**Protein composition of mature pollen grains from Arabidopsis thaliana Col-0 [1-265 of 3716]**

Mature pollen grains were collected from flowering Arabidopsis thaliana Columbia-0 plants, either by vacuum through a series of meshes or by shaking cut inflorescences in mannitol. The mature grain is the three-celled haploid male gametophyte: a large vegetative cell that will grow the pollen tube, enclosing two sperm cells. Proteins were extracted from the whole grains.

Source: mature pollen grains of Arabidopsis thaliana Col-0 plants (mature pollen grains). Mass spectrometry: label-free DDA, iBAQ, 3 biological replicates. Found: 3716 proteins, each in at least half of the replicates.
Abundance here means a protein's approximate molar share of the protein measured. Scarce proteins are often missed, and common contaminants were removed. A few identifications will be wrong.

Gene	Protein	Share (%)
A2/A4/A3/…	Elongation factor 1-alpha 2	2.5
HSP70-1	Heat shock 70 kDa protein 1	1.5
At2g28680	Cupin family protein	1.5
RPS18A	Small ribosomal subunit protein uS13z/uS13y/uS13x	0.94
GAPC1	Glyceraldehyde-3-phosphate dehydrogenase GAPC1, cytosolic	0.91
HSP90-3	Heat shock protein 90-3	0.91
RPL18C	Large ribosomal subunit protein eL18x	0.89
RPL9B	Large ribosomal subunit protein uL6z/uL6y	0.87
RPS8A	Small ribosomal subunit protein eS8z	0.82
PAP25	Purple acid phosphatase 25	0.76
TUBB3/TUBB2	Tubulin beta-3 chain	0.73
At5g19510	Elongation factor 1-beta 2	0.72
RPL26A	Large ribosomal subunit protein uL24z	0.72
RPS27AC/RPS27AB	Ubiquitin-ribosomal protein eS31x fusion protein	0.68
TUBA6	Tubulin alpha-6 chain	0.68
At1g07750	At1g07750/F24B9_13	0.67
RPL32A	Large ribosomal subunit protein eL32z	0.65
RPS13B	Small ribosomal subunit protein uS15y	0.63
ARP1	Large ribosomal subunit protein uL3z	0.6
RPS4A/RPS4B	Small ribosomal subunit protein eS4z	0.58
RPL22C	Large ribosomal subunit protein eL22y	0.58
RPL17A	Large ribosomal subunit protein uL22z	0.57
RPL4A	Large ribosomal subunit protein uL4z	0.57
RPS6B	Small ribosomal subunit protein eS6y	0.56
RPL19A	Large ribosomal subunit protein eL19x	0.56
RPS3AB	Small ribosomal subunit protein eS1y	0.53
RPL27AC	Large ribosomal subunit protein uL15x	0.53
PAP6	Purple acid phosphatase 6	0.52
RPL13B	Large ribosomal subunit protein eL13z	0.52
RPL6C/RPL6B	Large ribosomal subunit protein eL6x	0.52
RPL15A/RPL15B	Large ribosomal subunit protein eL15z	0.51
BIP2	Heat shock 70 kDa protein BIP2	0.51
RPS14B	Small ribosomal subunit protein uS11y	0.5
RPS26C	Small ribosomal subunit protein eS26x	0.5
RPS9B	Small ribosomal subunit protein uS4z	0.49
ELF5A-2	Eukaryotic translation initiation factor 5A-2	0.48
RBG7	Glycine-rich RNA-binding protein 7	0.48
LOS1	Elongation factor 2	0.48
RPS17D/RPS17A/RPS17C	Small ribosomal subunit protein eS17w	0.47
RPS27A/RPS27B	Small ribosomal subunit protein eS27z	0.46
RPL34B	Large ribosomal subunit protein eL34y	0.45
RPL5B	Large ribosomal subunit protein uL18y	0.44
ENO2	Bifunctional enolase 2/transcriptional activator	0.44
At1g30230	Elongation factor 1-delta 1	0.41
A6	Probable glucan endo-1,3-beta-glucosidase A6	0.41
At1g07790/At3g46030/At5g59910/…	Histone H2B.1	0.41
CRT2	Calreticulin-2	0.4
APG	Anther-specific proline-rich protein APG	0.4
RPL8A	Large ribosomal subunit protein uL2z	0.4
CAM6	Calmodulin-6	0.4
FBA8	Fructose-bisphosphate aldolase 8, cytosolic	0.39
RPL36C	Large ribosomal subunit protein eL36x	0.39
At5g08690/At5g08670/At5g08680	ATP synthase subunit beta-2, mitochondrial	0.39
RPL28C	Large ribosomal subunit protein eL28y	0.38
GLN1-3	Glutamine synthetase cytosolic isozyme 1-3	0.38
VDAC3	Mitochondrial outer membrane protein porin 3	0.37
RPL7B	Large ribosomal subunit protein uL30y	0.37
RPL27B	Large ribosomal subunit protein eL27y	0.37
RBG2	Glycine-rich RNA-binding protein 2, mitochondrial	0.36
CDC48A	Cell division control protein 48 homolog A	0.36
RPS20A	Small ribosomal subunit protein uS10z/uS10x	0.35
RPL7AA	Large ribosomal subunit protein eL8z	0.35
RPP2B	Large ribosomal subunit protein P2y	0.34
RPL23AA/RPL23AB	Large ribosomal subunit protein uL23z	0.34
T16L24.60	Leucine-rich repeat (LRR) family protein	0.33
RPL37AC	Large ribosomal subunit protein eL43y	0.33
APX1	L-ascorbate peroxidase 1, cytosolic	0.32
RPS24B	Small ribosomal subunit protein eS24y	0.32
RPS24A	Small ribosomal subunit protein eS24z	0.32
RPS25B	Small ribosomal subunit protein eS25y	0.32
RPL10C	Large ribosomal subunit protein uL16x	0.31
RPS23B/RPS23A	Small ribosomal subunit protein uS12y	0.31
At4g10480	Nascent polypeptide-associated complex subunit alpha-like protein 4	0.31
VDAC1	Mitochondrial outer membrane protein porin 1	0.3
TIF4A-2	Eukaryotic initiation factor 4A-2	0.29
RPL24A	Large ribosomal subunit protein eL24z	0.29
RPS11A	Small ribosomal subunit protein uS17z	0.29
EBP1	ERBB-3 BINDING PROTEIN 1	0.29
At2g28790	Pathogenesis-related thaumatin superfamily protein	0.28
RPS3AA	Small ribosomal subunit protein eS1z	0.28
RPL28A	Large ribosomal subunit protein eL28z	0.28
RACK1A	Small ribosomal subunit protein RACK1z	0.27
RPL35AC	Large ribosomal subunit protein eL33y	0.27
At1g47980	Desiccation-like protein	0.27
P23-1	Co-chaperone protein p23-1	0.27
RPL11A/RPL11B	Large ribosomal subunit protein uL5z	0.26
RPS30A	Small ribosomal subunit protein eS30z/eS30y/eS30x	0.26
RPL31B/RPL31A	Large ribosomal subunit protein eL31y	0.26
RBG8	Glycine-rich RNA-binding protein 8	0.25
RBCS-3B/RBCS-2B	Ribulose bisphosphate carboxylase small subunit 3B, chloroplastic	0.25
HDT2	Histone deacetylase HDT2	0.23
RPL30C/RPL30A	Large ribosomal subunit protein eL30x	0.23
RPL21E/RPL21A	Large ribosomal subunit protein eL21x/eL21w	0.22
RPP2A	Large ribosomal subunit protein P2z	0.22
CNX1	Calnexin homolog 1	0.22
RPS2C	Small ribosomal subunit protein uS5x	0.22
RPS16A	Small ribosomal subunit protein uS9z	0.22
LTPG3	Non-specific lipid transfer protein GPI-anchored 3	0.22
MS1	5-methyltetrahydropteroyltriglutamate--homocysteine methyltransferase 1	0.21
RPP3B	Large ribosomal subunit protein P3y	0.21
FIB2	rRNA 2'-O-methyltransferase fibrillarin 2	0.21
RPS29A	Small ribosomal subunit protein uS14z/uS14y/uS14x	0.21
CRT1	Calreticulin-1	0.21
HSP70-9	Heat shock 70 kDa protein 9, mitochondrial	0.21
RPS27D	Small ribosomal subunit protein eS27w	0.2
RPL23A	Large ribosomal subunit protein uL14x/uL14z/uL14y	0.2
RPSaA	Small ribosomal subunit protein uS2z	0.19
ENODL5	Early nodulin-like protein 5	0.19
HSP70-3	Heat shock 70 kDa protein 3	0.19
ACT3/ACT1	Actin-3	0.19
RCA	Ribulose bisphosphate carboxylase/oxygenase activase, chloroplastic	0.19
RPL14B	Large ribosomal subunit protein eL14y	0.19
PDIL1-1	Protein disulfide isomerase-like 1-1	0.19
CYP19-2	Peptidyl-prolyl cis-trans isomerase CYP19-2	0.18
SAHH1	Adenosylhomocysteinase 1	0.18
ENODL6	Early nodulin-like protein 6	0.18
RPS19A	Small ribosomal subunit protein eS19z	0.18
METK3	S-adenosylmethionine synthase 3	0.18
SKP1A	SKP1-like protein 1A	0.17
GRF7	14-3-3-like protein GF14 nu	0.17
RPL12B/RPL12A/RPL12C	Large ribosomal subunit protein uL11y	0.17
APA1	Aspartic proteinase A1	0.17
TCTP1	Translationally-controlled tumor protein 1	0.17
GRF4	14-3-3-like protein GF14 phi	0.16
RPS7C	Small ribosomal subunit protein eS7x	0.16
FLR1	Leucine-rich repeat protein FLOR 1	0.16
RPL27C	Large ribosomal subunit protein eL27x	0.16
APX3	L-ascorbate peroxidase 3	0.16
HTR4/At1g75600	Histone H3.3	0.16
GRF10	14-3-3-like protein GF14 epsilon	0.16
CSP2	Cold shock protein 2	0.16
HSP70-10	Heat shock 70 kDa protein 10, mitochondrial	0.15
RPS10C	Small ribosomal subunit protein eS10x	0.15
At3g63095	Tetratricopeptide repeat (TPR)-like superfamily protein	0.15
HSP90-7	Endoplasmin homolog	0.15
RPP0B	Large ribosomal subunit protein uL10y	0.15
RPS6A	Small ribosomal subunit protein eS6z	0.15
TKL-1	Transketolase-1, chloroplastic	0.15
ATTI3	Defensin-like protein 194	0.14
RAN1/RAN3/RAN2	GTP-binding nuclear protein Ran-1	0.14
RPL35A	Large ribosomal subunit protein uL29z	0.14
ATJ3	Chaperone protein dnaJ 3	0.14
RPP2E	Large ribosomal subunit protein P2v	0.14
SLP1	SPFH/Band 7/PHB domain-containing membrane-associated protein family	0.13
RH56/RH15	DEAD-box ATP-dependent RNA helicase 56	0.13
CYP18-4	Peptidyl-prolyl cis-trans isomerase CYP18-4	0.13
CICDH	Cytosolic isocitrate dehydrogenase [NADP]	0.13
At2g21160	Translocon-associated protein subunit alpha	0.13
At3g23770	glucan endo-1,3-beta-D-glucosidase	0.13
RPT2A/RPT2B	26S proteasome regulatory subunit 4 homolog A	0.13
At1g57720	Probable elongation factor 1-gamma 2	0.13
HDT1	Histone deacetylase HDT1	0.12
NOP56	Nucleolar protein 56	0.12
At1g73230	Nascent polypeptide-associated complex subunit beta	0.12
SBT1.8	Subtilisin-like protease SBT1.8	0.12
psbB	Photosystem II CP47 reaction center protein	0.12
RPT5A	26S proteasome regulatory subunit 6A homolog A	0.12
COX6B-1	Cytochrome c oxidase subunit 6b-1	0.12
PDIL1-2	Protein disulfide isomerase-like 1-2	0.12
TIF3I1	Eukaryotic translation initiation factor 3 subunit I	0.12
LOX2	Lipoxygenase 2, chloroplastic	0.12
RACK1B	Small ribosomal subunit protein RACK1y	0.12
RPL13AB	Large ribosomal subunit protein uL13y	0.11
XYLA	Xylose isomerase	0.11
RPL37C/RPL37B/RPL37A	Large ribosomal subunit protein eL37x	0.11
PAP24	Probable inactive purple acid phosphatase 24	0.11
RPL18AB	Large ribosomal subunit protein eL20y	0.11
At5g14030	Translocon-associated protein subunit beta	0.11
MPPbeta	Probable mitochondrial-processing peptidase subunit beta, mitochondrial	0.11
RPL32B	Large ribosomal subunit protein eL32y	0.11
IAR4	Pyruvate dehydrogenase E1 component subunit alpha-2, mitochondrial	0.11
ACO3	Aconitate hydratase 3, mitochondrial	0.11
CYP19-1	Peptidyl-prolyl cis-trans isomerase CYP19-1	0.11
RPL10A	Large ribosomal subunit protein uL16z	0.11
SDH1-1	Succinate dehydrogenase [ubiquinone] flavoprotein subunit 1, mitochondrial	0.11
PAG1	Proteasome subunit alpha type-3	0.1
RPL13D	Large ribosomal subunit protein eL13x	0.1
BGAL7	Beta-galactosidase 7	0.1
RPL4D	Large ribosomal subunit protein uL4y	0.1
TUFA	Elongation factor Tu, mitochondrial	0.1
SCPL49	Serine carboxypeptidase-like 49	0.1
TLP-3	At1g75030	0.1
GER3	Germin-like protein subfamily 3 member 3	0.1
RPT1A	26S proteasome regulatory subunit 7 homolog A	0.1
At2g21870	Probable ATP synthase 24 kDa subunit, mitochondrial	0.1
PSBO2	Oxygen-evolving enhancer protein 1-2, chloroplastic	0.1
GAPB	Glyceraldehyde-3-phosphate dehydrogenase GAPB, chloroplastic	0.1
PAF1	Proteasome subunit alpha type-1-A	0.1
THRRS	Threonine--tRNA ligase, mitochondrial 1	0.1
CSD1/CSD3	Superoxide dismutase [Cu-Zn] 1	0.099
HSP70-14	Heat shock 70 kDa protein 14	0.099
LPD1	Dihydrolipoyl dehydrogenase 1, mitochondrial	0.099
ATALBA2	Alba DNA/RNA-binding protein	0.099
RPS28A	Small ribosomal subunit protein eS28z/eS28y	0.098
CYP18-3	Peptidyl-prolyl cis-trans isomerase CYP18-3	0.097
RPL6A	Large ribosomal subunit protein eL6z	0.096
NRP1	NAP1-related protein 1	0.096
HSP90-6	Heat shock protein 90-6, mitochondrial	0.096
PED1	3-ketoacyl-CoA thiolase 2, peroxisomal	0.095
PDIL2-1	Protein disulfide-isomerase like 2-1	0.095
HDT3	Histone deacetylase HDT3	0.095
SAM2	S-adenosylmethionine synthase 2	0.094
RPS5A	Small ribosomal subunit protein uS7z	0.094
At1g27090	Glycine-rich protein	0.094
SUMO1	Small ubiquitin-related modifier 1	0.093
ACR12	ACT domain-containing protein ACR12	0.093
SHM4	Serine hydroxymethyltransferase 4	0.093
CSP4	Cold shock domain-containing protein 4	0.092
FKBP62	Peptidyl-prolyl cis-trans isomerase FKBP62	0.091
YchF1	Obg-like ATPase 1	0.091
At5g48480	Uncharacterized protein At5g48480	0.091
TUBB9	Tubulin beta-9 chain	0.09
PGDH1	D-3-phosphoglycerate dehydrogenase 1, chloroplastic	0.09
CYTB5-E	Cytochrome b5 isoform E	0.088
At1g54690/At1g08880	Probable histone H2AXb	0.088
MORF8	Multiple organellar RNA editing factor 8, chloroplastic/mitochondrial	0.088
GAPA1	Glyceraldehyde-3-phosphate dehydrogenase GAPA1, chloroplastic	0.087
ECT2	YTH domain-containing protein ECT2	0.087
RPP2C	Large ribosomal subunit protein P2x	0.086
RPL36B	Large ribosomal subunit protein eL36y	0.085
At3g12390	Nascent polypeptide-associated complex subunit alpha-like protein 1	0.084
ACT7	Actin-7	0.084
At5g02050	At5g02050	0.084
IMPA6	Importin subunit alpha-6	0.084
NOP5-2	Probable nucleolar protein 5-2	0.083
RPS7A	Small ribosomal subunit protein eS7z	0.082
At1g23700	Protein kinase superfamily protein	0.082
UBP14	Ubiquitin carboxyl-terminal hydrolase 14	0.082
TIF3A1	Eukaryotic translation initiation factor 3 subunit A	0.08
HSP70-6	Heat shock 70 kDa protein 6, chloroplastic	0.08
RPS15A	Small ribosomal subunit protein uS19u	0.079
TUBB8	Tubulin beta-8 chain	0.078
CWINV4	Beta-fructofuranosidase, insoluble isoenzyme CWINV4	0.078
ADK1	Adenosine kinase 1	0.078
RPS15AA	Small ribosomal subunit protein uS8z/uS8w	0.078
VHA-B1/VHA-B3	V-type proton ATPase subunit B1	0.077
RPS3C	Small ribosomal subunit protein uS3x	0.077
RPL30B	Large ribosomal subunit protein eL30y	0.077
RPN1B	26S proteasome non-ATPase regulatory subunit 2 homolog B	0.076
At3g58610	Ketol-acid reductoisomerase, chloroplastic	0.076
RPT4B	26S proteasome regulatory subunit S10B homolog B	0.075
GAPCP1	Glyceraldehyde-3-phosphate dehydrogenase GAPCP1, chloroplastic	0.075
GASA10	Gibberellin-regulated protein 10	0.074
EIF3G1	Eukaryotic translation initiation factor 3 subunit G	0.074
TIF3B1	Eukaryotic translation initiation factor 3 subunit B	0.074
RPS2B/RPS2A	Small ribosomal subunit protein uS5y/uS5u/uS5v	0.073
RGGC	RGG repeats nuclear RNA binding protein C	0.073
FER3	Ferritin-3, chloroplastic	0.072
RPS10B	Small ribosomal subunit protein eS10y	0.072
CSY4	Citrate synthase 4, mitochondrial	0.072
At3g14040	Pectin lyase-like superfamily protein	0.071
At3g21000	Gag-Pol-related retrotransposon family protein	0.071
At3g62120	Proline--tRNA ligase, cytoplasmic	0.07
At4g22670	FAM10 family protein At4g22670	0.07
RPL34A	Large ribosomal subunit protein eL34z	0.07
At3g59480	Probable fructokinase-4	0.07
PAB2	Polyadenylate-binding protein 2	0.07
RPN10	26S proteasome non-ATPase regulatory subunit 4 homolog	0.07
CLPC1	Chaperone protein ClpC1, chloroplastic	0.07
EIF2B	Eukaryotic translation initiation factor 2 subunit beta	0.069
STY8	Serine/threonine-protein kinase STY8	0.069
VHA-A	V-type proton ATPase catalytic subunit A	0.069
PSAD2/psaD1	Photosystem I reaction center subunit II-2, chloroplastic	0.069
TIF3C1	Eukaryotic translation initiation factor 3 subunit C	0.068
At3g11710	Lysine--tRNA ligase, cytoplasmic	0.068

Translation dominates the top of the list: elongation factor 1-alpha leads, with many cytosolic ribosomal proteins, elongation factors 1-beta, 1-delta and 2, and eIF5A close behind. This fits the idea that mature pollen stockpiles its protein-synthesis machinery ahead of rapid pollen tube growth. The chaperones HSP70-1, HSP90-3 and BIP2 also rank high, as do two purple acid phosphatases, the anther-expressed glucanase A6 and the proline-rich protein APG; some of these may come from the tapetum-derived pollen coat rather than the gametophyte itself.